Ubr4 E3 ubiquitin-protein ligase UBR4, Rattus norvegicus

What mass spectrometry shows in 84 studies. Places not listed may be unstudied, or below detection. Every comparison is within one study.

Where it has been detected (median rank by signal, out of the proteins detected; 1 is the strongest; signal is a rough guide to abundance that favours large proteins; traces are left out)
- neurointermediate lobe of pituitary: #110 of 7400 (2 studies, 95 to 120)
- lateral septum: #230 of 3800 (1 study)
- cultured neuronal cells: #390 of 6300 (1 study)
- INS-1 832/13 cells: #300 of 3200 (1 study)
- spermatocytes: #370 of 4300 (1 study)
- primitive heart tube: #480 of 7100 (1 study)
- heart primordium: #510 of 7200 (1 study)
- spermatids: #470 of 4200 (1 study)
- Sertoli cells: #510 of 4400 (1 study)
- left atrium: #640 of 5600 (1 study)
- R28 cells: #600 of 4200 (1 study)
- right atrium: #710 of 5700 (1 study)
- cardiomyocytes: #520 of 3000 (3 studies, 230 to 760)
- medial prefrontal cortex: #650 of 4500 (1 study)
- astrocytes: #610 of 3700 (1 study)
- cardiac fibroblasts: #540 of 2800 (1 study)
- NR8383 macrophages: #400 of 1300 (1 study)
- frontal cortex: #830 of 5800 (2 studies, 180 to 1500)
- right ventricle: #830 of 5300 (1 study)
- prostate: #710 of 3900 (1 study)
- C6 cells: #420 of 1300 (1 study)
- INS-1 cells: #820 of 5000 (1 study)
- left ventricle: #850 of 5400 (1 study)
- cortical neurons: #850 of 4700 (1 study)
- oligodendrocyte precursor cells: #790 of 3400 (1 study)
- INS-1E cells: #1200 of 6300 (2 studies, 730 to 1600)
- thymus: #920 of 3800 (1 study)
- RCS cells: #880 of 3400 (1 study)
- hippocampus: #1000 of 4600 (8 studies, middle half 580 to 2000)
- heart ventricle: #740 of 2100 (1 study)
- NR8383 cells: #1100 of 3700 (2 studies, 410 to 1700)
- medial amygdala: #1200 of 4500 (1 study)
- nucleus accumbens: #1400 of 5900 (2 studies, 770 to 2000)
- cardiomyocyte-neuron co-culture: #950 of 2500 (1 study)
- brain: #1100 of 3300 (8 studies, middle half 850 to 1400)
- blood: #780 of 1400 (1 study)
- spinal cord: #1700 of 6200 (3 studies, 890 to 1900)
- neocortex: #1300 of 3300 (1 study)
- PC12 cells: #1400 of 3600 (3 studies, 670 to 2100)
- testis: #1300 of 3000 (4 studies, 1200 to 2100)
- cerebellar white matter: #1700 of 4900 (1 study)
- trigeminal ganglion: #1700 of 4800 (1 study)
- skeletal muscle: #1500 of 3400 (1 study)
- lung: #1800 of 5100 (3 studies, 1800 to 2100)
- kidney: #2000 of 6200 (4 studies, 1700 to 3200)
- cerebral cortex: #1600 of 3900 (1 study)
- cerebellum molecular layer: #1900 of 5100 (1 study)
- heart left ventricle: #1500 of 3400 (3 studies, 560 to 1800)
- liver: #1600 of 3400 (11 studies, middle half 840 to 1800)
- heart: #2000 of 4500 (6 studies, 390 to 2800)
- spleen: #1800 of 2600 (1 study)
- bone marrow mesenchymal stromal cells: #3000 of 7300 (1 study)
- submandibular gland: #2500 of 4700 (1 study)
- glomerulus: #3700 of 6200 (1 study)
- kidney tubules: #3900 of 5900 (1 study)

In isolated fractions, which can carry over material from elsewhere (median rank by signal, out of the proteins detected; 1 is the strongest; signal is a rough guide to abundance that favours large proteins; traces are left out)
- L6 myoblasts, membranes: #140 of 6200 (1 study)
- frontal cortex, synaptosomes: #240 of 6700 (1 study)
- cultured neuronal cells, culture medium: #210 of 2900 (1 study)
- INS-1E cells, cytoplasm: #670 of 6800 (1 study)
- hippocampus, synaptoneurosomes: #790 of 3800 (1 study)
- liver, microsomes: #1000 of 5400 (1 study)
- brain, synaptic vesicles: #820 of 3200 (1 study)

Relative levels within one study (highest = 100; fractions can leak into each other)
- testis 100, skeletal muscle 75, lung 60, kidney 48
- fractions of INS-1E cells: cytoplasm 100, whole 26, nucleus 4, membranes 2

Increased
- rat PC12 cells (total cell lysate); ATG5 knockout vs wild type: 1.5x (n=3)

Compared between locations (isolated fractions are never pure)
- femoral bone tissue of rats; defect callus with scaffold vs contralateral bone, non-diabetic rats, 21 days: 1.6x lower (n=4)
- femoral bone tissue of rats; defect callus with scaffold vs contralateral bone, diabetic rats, 21 days: 1.5x lower (n=4)
- Rattus norvegicus INS-1E cells; cytoplasm vs total lysate: 2.9x higher (n=3)
- Rattus norvegicus INS-1E cells; membrane fraction vs total lysate: 14x lower (n=3)
- Rattus norvegicus INS-1E cells; nucleus vs total lysate: 6.4x lower (n=3)
- Rattus norvegicus; leg muscle vs kidney: 1.6x higher (n=4)
- Rattus norvegicus; testis vs liver, both fresh frozen: 2.3x higher (n=4)
- Rattus norvegicus; testis vs kidney: 2.1x higher (n=4)

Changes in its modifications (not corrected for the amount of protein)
- T2715 phosphorylation (Q2TL32): differentiated rat L6 myotubes; DNP vs untreated: 2x lower (n=4)
- T2715 phosphorylation (Q2TL32): differentiated rat L6 myotubes; hyperosmotic stress vs untreated: 1.8x lower (n=3)